== ABC-type transport auxiliary lipoprotein component domain-containing protein (PA3214), Pseudomonas aeruginosa ==

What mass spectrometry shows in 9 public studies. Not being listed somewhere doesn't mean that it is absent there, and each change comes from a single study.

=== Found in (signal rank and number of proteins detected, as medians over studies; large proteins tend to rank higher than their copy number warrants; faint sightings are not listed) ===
cultured cells (Pseudomonas aeruginosa with Pseudomonas phage WCHPA-P1): rank 700 of 3400 (1 study)
cultured cells: rank 1200 of 3100 (8 studies, middle half 930 to 1400)
cultured cells (Pseudomonas aeruginosa with Pseudomonas phage phiKZ): rank 1400 of 3300 (1 study)

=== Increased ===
hydrogen peroxide (2 h) vs untreated 2 h control [Pseudomonas aeruginosa clinical isolate LESB58 grown in cation-adjusted Mueller-Hinton broth]: 1.5-fold (n=4)
carbenicillin (4 h) vs untreated 4 h control [Pseudomonas aeruginosa clinical isolate LESB58 grown in cation-adjusted Mueller-Hinton broth]: 3.1-fold (n=4)